Calsequestrin-2 (CASQ2) in Homo sapiens

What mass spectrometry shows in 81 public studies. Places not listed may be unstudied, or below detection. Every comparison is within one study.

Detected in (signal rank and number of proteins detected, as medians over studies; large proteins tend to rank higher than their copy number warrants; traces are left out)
left ventricle myocardium  #54 of 2700 (3 studies, 44 to 75)
right atrial appendage  #67 of 3900 (1 study)
interventricular septum  #94 of 5400 (1 study)
myocardium  #85 of 2800 (1 study)
right ventricle myocardium  #83 of 2600 (1 study)
left atrium  #120 of 5300 (1 study)
heart  #99 of 2800 (5 studies, 84 to 350)
left ventricle  #140 of 5000 (5 studies, 52 to 490)
right atrium  #150 of 5200 (2 studies, 100 to 190)
soleus muscle  #160 of 4700 (2 studies, 100 to 230)
heart left ventricle  #140 of 3100 (5 studies, 110 to 140)
muscle-tendon tissue  #140 of 3000 (1 study)
skeletal muscle fibers  #120 of 2200 (7 studies, 76 to 380)
skeletal muscle  #140 of 2100 (17 studies, middle half 110 to 180)
type 1 skeletal muscle fibers  #150 of 1900 (1 study)
left atrial appendage  #180 of 2200 (1 study)
occipital artery  #340 of 4200 (1 study)
type 2 skeletal muscle fibers  #360 of 1900 (1 study)
temporal artery  #560 of 4200 (1 study)
myotubes  #810 of 2500 (1 study)
anus  #870 of 2600 (1 study)
tonsil  #890 of 2200 (1 study)
cardiac organoids  #1400 of 5200 (2 studies, 450 to 2400)
mitral valve  #1100 of 3000 (1 study)
iPSC-derived skeletal muscle cells  #700 of 1200 (1 study)
iPSC-derived cardiomyocytes  #1700 of 6000 (3 studies, 800 to 3700)
head and neck squamous cell carcinoma tumor  #3000 of 9200 (1 study)
midbrain organoids  #2600 of 6300 (1 study)
thoracic aorta  #2800 of 6800 (1 study)
stem cell-derived cardiomyocyte aggregates  #2400 of 4000 (1 study)
femoral artery  #2400 of 3600 (1 study)
iPSC-derived myoblasts  #3300 of 5700 (1 study)
oral squamous cell carcinoma  #3000 of 4600 (1 study)
carotid atherosclerotic plaque  #2900 of 4400 (1 study)
skull bone marrow  #3000 of 4300 (1 study)

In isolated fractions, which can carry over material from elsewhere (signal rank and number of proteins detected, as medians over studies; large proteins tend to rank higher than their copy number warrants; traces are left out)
skeletal muscle, mitochondria-enriched fraction  #180 of 1100 (1 study)
iPSC-derived cardiomyocytes, culture medium  #240 of 1500 (1 study)

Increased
human embryonic stem cell-derived skeletal muscle myotubes (GENEA016 line) differentiated in culture; testosterone, follistatin and myokine cocktail combined vs untreated: 3.1× (n=3)
human embryonic stem cell-derived skeletal muscle myotubes (GENEA016 line) differentiated in culture; follistatin vs untreated: 3.3× (n=3)
human iPSC-derived cardiomyocytes; day 60 vs day 5 of maturation, wild type: 50× (n=3)
human iPSC-derived cardiomyocytes; day 60 vs day 5 of maturation, cTnC D65A mutant: 31× (n=3)
immortalized human KM155C25 skeletal muscle satellite cells; differentiation day 1 (24 h) vs proliferating myoblasts (day -1): 1.3× (n=3)
immortalized human KM155C25 skeletal muscle satellite cells; differentiation day 2 (48 h) vs proliferating myoblasts (day -1): 1.8× (n=3)
immortalized human KM155C25 skeletal muscle satellite cells; differentiation day 3 (72 h) vs proliferating myoblasts (day -1): 5.7× (n=3)
immortalized human KM155C25 skeletal muscle satellite cells; differentiation day 4 (96 h) vs proliferating myoblasts (day -1): 9.9× (n=3)
primary human myotubes differentiated in culture from skeletal muscle myoblasts in serum-free medium; IGF1 supplementation vs none, day 3 of differentiation: 6.1× (n=4)
primary human myotubes differentiated in culture from skeletal muscle myoblasts in serum-free medium; IGF1 supplementation vs none, day 5 of differentiation: 3.7× (n=4)
primary human myotubes differentiated in culture from skeletal muscle myoblasts in serum-free medium; IGF1 supplementation vs none, day 7 of differentiation: 2.5× (n=4)
primary human myotubes differentiated in culture from skeletal muscle myoblasts in serum-free medium; IGF1 supplementation vs none, day 8 of differentiation: 2.2× (n=4); this study has 4 more such comparisons
vastus lateralis skeletal muscle of adult men; long-term endurance training vs untrained, in men: 1.4× (n=9)
3D aggregates of human embryonic stem cell-derived cardiomyocytes (H9 line), 60 days old; sham-irradiated cultures at 7 days vs 1 day: 2.3× (n=5)

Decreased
human pluripotent stem cell-derived cardiac organoids (DM-matured) with corrected DSP gene; INCB054329 vs vehicle in DSP-corrected organoids: 4.1× (n=4)
human pluripotent stem cell-derived cardiac organoids; directed maturation protocol vs serum-free protocol: 1.9× (n=4)
brain microvessels isolated from post-mortem human cortex; development group (neonates and infants) vs children and adults: 9.2× (n=10)
extracellular vesicles isolated from the interstitium of human colon tissue; colon tumour vs non-tumour mucosa: 4.3× (n=10)
human pluripotent stem cell-derived 2D cardiomyocytes; MYC-CCNT1 modRNA vs mock transfection, 48 h: 1.6×
early-stage non-small cell lung cancer tumours; squamous cell carcinoma vs adenocarcinoma: 1.4× (n=32)
early-stage non-small cell lung cancer tumours; large cell carcinoma vs adenocarcinoma: 1.8× (n=22)
human induced pluripotent stem cell-derived retinal pigment epithelium monolayers; 12 h after enzymatic dissociation vs undissociated monolayer: 2× (n=3)
human induced pluripotent stem cell-derived retinal pigment epithelium monolayers; 48 h after enzymatic dissociation vs undissociated monolayer: 2.1× (n=3)

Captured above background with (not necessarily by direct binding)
streptavidin bead pull-downs from lysates of differentiated human KM571 muscle cells; LNA phosphorothioate SSO pull-down vs beads alone: 4.5× (n=3)
streptavidin bead pull-downs from lysates of differentiated human KM571 muscle cells; 2'MOE phosphorothioate SSO pull-down vs beads alone: 3.3× (n=3)

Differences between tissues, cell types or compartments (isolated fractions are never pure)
cortical brain tissue of healthy adult humans; isolated cerebral vessels vs bulk cortical tissue: quantified only in Isolated vessels (n=4)
Homo sapiens skeletal muscle; type II vs type I fibers, before training: 4× lower (n=12)
Homo sapiens skeletal muscle; type II vs type I fibers, before training: 2.7× lower (n=12)
Homo sapiens skeletal muscle fibers; fast-twitch vs slow-twitch fibers, before training: 6× lower (n=5)
Homo sapiens; type 2 vs type 1 fibres, before training: 3.5× lower (n=4)

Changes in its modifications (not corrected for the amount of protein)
K40 ubiquitylation (GlyGly on lysine) (O14958): left atrial appendage tissue of patients undergoing cardiac valve surgery; atrial fibrillation vs sinus rhythm: 1.7× higher (n=3)